NCU05419 – hydroxymethylglutaryl-CoA lyase in Neurospora crassa

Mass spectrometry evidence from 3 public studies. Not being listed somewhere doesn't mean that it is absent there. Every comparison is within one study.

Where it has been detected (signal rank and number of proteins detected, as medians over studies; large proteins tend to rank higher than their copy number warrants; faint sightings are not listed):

conidia; #920 of 3600 (1 study)
mycelium; #1100 of 3600 (1 study)
cultured cells; #1800 of 3200 (2 studies, 1700 to 1800)